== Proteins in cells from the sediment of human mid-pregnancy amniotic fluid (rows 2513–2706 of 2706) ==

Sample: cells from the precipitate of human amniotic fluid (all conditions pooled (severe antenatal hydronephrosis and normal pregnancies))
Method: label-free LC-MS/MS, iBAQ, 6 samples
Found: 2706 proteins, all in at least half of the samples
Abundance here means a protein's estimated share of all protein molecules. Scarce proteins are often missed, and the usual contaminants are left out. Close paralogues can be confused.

Periphilin-1 (PPHLN1): 3.4 ppm; DNA-directed RNA polymerase II subunit RPB2 (POLR2B): 3.4 ppm; NLR family member X1 (NLRX1): 3.4 ppm; Alpha-1,3/1,6-mannosyltransferase ALG2 (ALG2): 3.3 ppm; Adaptin ear-binding coat-associated protein 2 (NECAP2): 3.3 ppm; RNA cytosine C(5)-methyltransferase NSUN2 (NSUN2): 3.3 ppm; Pyruvate carboxylase, mitochondrial (PC): 3.3 ppm; Deaminated glutathione amidase (NIT1): 3.3 ppm; Exocyst complex component 4 (EXOC4): 3.3 ppm; Cytospin-B (SPECC1): 3.3 ppm; Syntaxin-16 (STX16): 3.2 ppm; Polypeptide N-acetylgalactosaminyltransferase 6 (GALNT6): 3.2 ppm; Arfaptin-1 (ARFIP1): 3.2 ppm; COUP transcription factor 2 (NR2F2/NR2F1): 3.2 ppm; Tyrosine-protein kinase CSK (CSK): 3.2 ppm; Asparaginyl-tRNA synthetase (NARS2): 3.2 ppm.
DNA repair protein RAD50 (RAD50): 3.1 ppm; Host cell factor 1 (HCFC1): 3.1 ppm; Probable cysteine--tRNA ligase, mitochondrial (CARS2): 3.1 ppm; Aldehyde dehydrogenase family 16 member A1 (ALDH16A1): 3.1 ppm; UDP-N-acetylhexosamine pyrophosphorylase (UAP1/UAP1L1): 3.1 ppm; Polyamine-transporting ATPase 13A3 (ATP13A3): 3.1 ppm; Serine/threonine-protein phosphatase 5 (PPP5C): 3.1 ppm; 12S rRNA N(4)-cytidine methyltransferase METTL15 (METTL15): 3.1 ppm; Mitochondrial amidoxime reducing component 2 (MTARC2): 3 ppm; Glycogen [starch] synthase, liver (GYS2): 3 ppm; Golgin subfamily A member 5 (GOLGA5): 3 ppm; Exonuclease 3'-5' domain-containing protein 2 (EXD2): 3 ppm; Coxsackievirus and adenovirus receptor (CXADR): 3 ppm; Melanoma inhibitory activity protein 2 (MIA2/CTAGE1): 3 ppm; UDP-N-acetylglucosamine--peptide N-acetylglucosaminyltransferase 110 kDa subunit (OGT): 2.9 ppm; eIF5-mimic protein 1 (BZW2): 2.9 ppm.
Anamorsin (CIAPIN1): 2.9 ppm; Ubiquitin domain-containing protein 1 (UBTD1): 2.9 ppm; Protein FAM234A (FAM234A): 2.8 ppm; GDP-L-fucose synthase (GFUS): 2.8 ppm; Tyrosine-protein phosphatase non-receptor type 11 (PTPN11): 2.8 ppm; DNA replication licensing factor MCM5 (MCM5): 2.8 ppm; Zinc transporter ZIP10 (SLC39A10): 2.8 ppm; Electron transfer flavoprotein-ubiquinone oxidoreductase, mitochondrial (ETFDH): 2.8 ppm; Protein wntless homolog (WLS): 2.8 ppm; Bifunctional 3'-phosphoadenosine 5'-phosphosulfate synthase 1 (PAPSS1): 2.8 ppm; SEC23-interacting protein (SEC23IP): 2.8 ppm; SWI/SNF-related matrix-associated actin-dependent regulator of chromatin subfamily A member 1 (SMARCA1): 2.7 ppm; U3 small nucleolar RNA-associated protein 14 homolog A (UTP14A): 2.7 ppm; ATP-dependent RNA helicase DDX54 (DDX54): 2.7 ppm; THO complex subunit 2 (THOC2): 2.7 ppm; Mannose-1-phosphate guanylyltransferase regulatory subunit alpha (GMPPA): 2.7 ppm.
Mitotic interactor and substrate of PLK1 (MISP): 2.7 ppm; Protein ITPRID2 (ITPRID2): 2.7 ppm; Glycogen [starch] synthase, muscle (GYS1): 2.7 ppm; Chaperone Ric-8A (RIC8A): 2.6 ppm; Chromosome alignment-maintaining phosphoprotein 1 (CHAMP1): 2.6 ppm; Solute carrier family 12 member 4 (SLC12A4): 2.6 ppm; SURP and G-patch domain-containing protein 2 (SUGP2): 2.6 ppm; Tyrosine-protein phosphatase non-receptor type 14 (PTPN14): 2.6 ppm; Inositol 1,4,5-trisphosphate receptor-interacting protein (ITPRIP): 2.6 ppm; Phosphatidylserine decarboxylase proenzyme, mitochondrial (PISD): 2.6 ppm; von Willebrand factor A domain-containing protein 8 (VWA8): 2.6 ppm; Prolyl 3-hydroxylase 3 (P3H3): 2.6 ppm; Vitamin K-dependent gamma-carboxylase (GGCX): 2.6 ppm; Heat shock-related 70 kDa protein 2 (HSPA2): 2.6 ppm; Protein kinase C delta type (PRKCD): 2.5 ppm; 182 kDa tankyrase-1-binding protein (TNKS1BP1): 2.5 ppm.
Protein numb homolog (NUMB): 2.5 ppm; Piezo-type mechanosensitive ion channel component 1 (PIEZO1): 2.5 ppm; Sterol 26-hydroxylase, mitochondrial (CYP27A1): 2.5 ppm; Insulin-degrading enzyme (IDE): 2.5 ppm; Plasminogen activator inhibitor 1 (SERPINE1): 2.5 ppm; ATP-dependent DNA helicase Q1 (RECQL): 2.4 ppm; Switch-associated protein 70 (SWAP70): 2.4 ppm; SR-related and CTD-associated factor 4 (SCAF4): 2.4 ppm; CDKN2A-interacting protein (CDKN2AIP): 2.4 ppm; Cyclin-dependent kinase 11A (CDK11A/CDK11B): 2.4 ppm; Spectrin beta chain, non-erythrocytic 2 (SPTBN2): 2.4 ppm; COP9 signalosome complex subunit 4 (COPS4): 2.4 ppm; NPC1-like intracellular cholesterol transporter 1 (NPC1L1): 2.4 ppm; Alanine aminotransferase 2 (GPT2): 2.3 ppm; ATP-dependent RNA helicase DHX30 (DHX30): 2.3 ppm; Damage-control phosphatase ARMT1 (ARMT1): 2.3 ppm.
Phosphopantothenate--cysteine ligase (PPCS): 2.3 ppm; Collagen alpha-3(VI) chain (COL6A3): 2.3 ppm; Histidine--tRNA ligase, mitochondrial (HARS2): 2.3 ppm; Pogo transposable element with ZNF domain (POGZ): 2.3 ppm; Rho GTPase-activating protein 17 (ARHGAP17): 2.3 ppm; Peroxisomal membrane protein PMP34 (SLC25A17): 2.3 ppm; Versican core protein (VCAN): 2.2 ppm; Lysine-specific histone demethylase 1A (KDM1A): 2.2 ppm; Filamin A-interacting protein 1-like (FILIP1L): 2.2 ppm; La-related protein 1 (LARP1): 2.1 ppm; Ubiquitin carboxyl-terminal hydrolase 10 (USP10): 2.1 ppm; DNA ligase 3 (LIG3): 2.1 ppm; Apoptosis-associated speck-like protein containing a CARD (PYCARD): 2.1 ppm; pre-mRNA 3' end processing protein WDR33 (WDR33): 2.1 ppm; Band 4.1-like protein 3 (EPB41L3): 2 ppm; Mitofusin-2 (MFN2): 2 ppm.
Receptor-type tyrosine-protein phosphatase kappa (PTPRK): 2 ppm; Phospholipid-transporting ATPase IH (ATP11A): 2 ppm; Cytochrome P450 20A1 (CYP20A1): 2 ppm; DNA-directed RNA polymerase II subunit RPB1 (POLR2A): 2 ppm; Retinol dehydrogenase 10 (RDH10): 2 ppm; Peroxisomal bifunctional enzyme (EHHADH): 1.9 ppm; Septin-10 (SEPTIN10): 1.9 ppm; Disabled homolog 2 (DAB2): 1.9 ppm; U4/U6 small nuclear ribonucleoprotein Prp3 (PRPF3): 1.9 ppm; Beta-1,3-galactosyltransferase 6 (B3GALT6): 1.9 ppm; Calcium uniporter regulatory subunit MCUb, mitochondrial (MCUB): 1.9 ppm; Actin filament-associated protein 1 (AFAP1): 1.9 ppm; Adhesion G protein-coupled receptor F5 (ADGRF5): 1.9 ppm; Exportin-7 (XPO7): 1.9 ppm; Alpha-internexin (INA): 1.9 ppm; Dihydroxyacetone phosphate acyltransferase (GNPAT): 1.8 ppm.
Ubiquitin carboxyl-terminal hydrolase 9X (USP9X/USP9Y): 1.8 ppm; Sec1 family domain-containing protein 2 (SCFD2): 1.8 ppm; Peroxisomal acyl-coenzyme A oxidase 3 (ACOX3): 1.8 ppm; Mitochondrial Rho GTPase 1 (RHOT1): 1.8 ppm; Crooked neck-like protein 1 (CRNKL1): 1.8 ppm; Small subunit processome component 20 homolog (UTP20): 1.8 ppm; Protein GOLM2 (GOLM2): 1.8 ppm; Prostaglandin F2 receptor negative regulator (PTGFRN): 1.8 ppm; ATP-dependent RNA helicase SUPV3L1, mitochondrial (SUPV3L1): 1.8 ppm; Developmentally-regulated GTP-binding protein 1 (DRG1): 1.7 ppm; Protein phosphatase Slingshot homolog 3 (SSH3): 1.7 ppm; Nuclear autoantigen Sp-100 (SP100): 1.7 ppm; Symplekin (SYMPK): 1.7 ppm; Complement component C6 (C6): 1.6 ppm; NBAS subunit of NRZ tethering complex (NBAS): 1.6 ppm; Protein FAM83H (FAM83H): 1.6 ppm.
Nesprin-2 (SYNE2): 1.6 ppm; Protein transport protein Sec24D (SEC24D): 1.6 ppm; Rho guanine nucleotide exchange factor 2 (ARHGEF2): 1.6 ppm; 1-phosphatidylinositol 4,5-bisphosphate phosphodiesterase eta-1 (PLCH1): 1.6 ppm; Ribosome-releasing factor 2, mitochondrial (GFM2): 1.6 ppm; GTP-binding protein 10 (GTPBP10): 1.6 ppm; NudC domain-containing protein 1 (NUDCD1): 1.6 ppm; Diacylglycerol lipase-beta (DAGLB): 1.5 ppm; ELKS/Rab6-interacting/CAST family member 1 (ERC1): 1.5 ppm; Golgi-specific brefeldin A-resistance guanine nucleotide exchange factor 1 (GBF1): 1.5 ppm; Phosphatidylinositol 3,4,5-trisphosphate-dependent Rac exchanger 1 protein (PREX1): 1.5 ppm; Cleavage stimulation factor subunit 3 (CSTF3): 1.5 ppm; Lipolysis-stimulated lipoprotein receptor (LSR): 1.4 ppm; Methionine aminopeptidase 2 (METAP2): 1.4 ppm; Probable serine carboxypeptidase CPVL (CPVL): 1.4 ppm; E3 ubiquitin-protein ligase NEDD4-like (NEDD4L): 1.4 ppm.
Structural maintenance of chromosomes protein 6 (SMC6): 1.4 ppm; Zinc finger CCCH domain-containing protein 11A (ZC3H11A/ZC3H11B): 1.4 ppm; Nucleolar protein 9 (NOP9): 1.3 ppm; Optineurin (OPTN): 1.3 ppm; Protein ELYS (AHCTF1): 1.3 ppm; Protein argonaute-1 (AGO1/AGO2/AGO3/…): 1.3 ppm; Apolipoprotein B-100 (APOB): 1.3 ppm; Utrophin (UTRN): 1.3 ppm; Nucleoporin NUP188 (NUP188): 1.3 ppm; Heat shock 70 kDa protein 4L (HSPA4L): 1.3 ppm; Shootin-1 (SHTN1): 1.3 ppm; Zinc finger CCCH domain-containing protein 4 (ZC3H4): 1.3 ppm; Disintegrin and metalloproteinase domain-containing protein 15 (ADAM15): 1.2 ppm; Protein AHNAK2 (AHNAK2): 1.2 ppm; Ubiquitin carboxyl-terminal hydrolase 46 (USP46/USP12): 1.2 ppm; Protein mono-ADP-ribosyltransferase PARP4 (PARP4): 1.2 ppm.
Centromere/kinetochore protein zw10 homolog (ZW10): 1.2 ppm; RUN and FYVE domain-containing protein 1 (RUFY1): 1.1 ppm; Desmocollin-2 (DSC2): 1.1 ppm; Protein SCAF11 (SCAF11): 1.1 ppm; Triokinase/FMN cyclase (TKFC): 1.1 ppm; Unconventional myosin-Ie (MYO1E): 1.1 ppm; Complement component C7 (C7): 1 ppm; Neurabin-2 (PPP1R9B): 1 ppm; Proliferation marker protein Ki-67 (MKI67): 1 ppm; Protein transport protein Sec16A (SEC16A): 0.99 ppm; Angiomotin-like protein 2 (AMOTL2): 0.98 ppm; Signal-induced proliferation-associated 1-like protein 1 (SIPA1L1): 0.93 ppm; DnaJ homolog subfamily C member 16 (DNAJC16): 0.92 ppm; Bifunctional heparan sulfate N-deacetylase/N-sulfotransferase 1 (NDST1): 0.86 ppm; Transcriptional regulator ATRX (ATRX): 0.86 ppm; Huntingtin-interacting protein 1-related protein (HIP1R): 0.81 ppm.
CD109 antigen (CD109): 0.81 ppm; Transportin-2 (TNPO2): 0.77 ppm; Cysteine--tRNA ligase, cytoplasmic (CARS1): 0.73 ppm; Cingulin (CGN): 0.72 ppm; Receptor-type tyrosine-protein phosphatase F (PTPRF): 0.67 ppm; Vacuolar protein sorting-associated protein 33A (VPS33A): 0.65 ppm; Serine/threonine-protein kinase MRCK beta (CDC42BPB): 0.62 ppm; E3 ubiquitin-protein ligase UBR4 (UBR4): 0.56 ppm; Transforming acidic coiled-coil-containing protein 2 (TACC2/TACC1): 0.55 ppm; Solute carrier family 38 member 10 (SLC38A10): 0.51 ppm; Protein polybromo-1 (PBRM1): 0.51 ppm; Integrator complex subunit 1 (INTS1): 0.47 ppm; Midasin (MDN1): 0.45 ppm; IgGFc-binding protein (FCGBP): 0.4 ppm; A-kinase anchor protein 13 (AKAP13): 0.37 ppm; Mitogen-activated protein kinase kinase kinase kinase 4 (MAP4K4/TNIK): 0.33 ppm.
Dystonin (DST): 0.076 ppm; Titin (TTN): 0.065 ppm.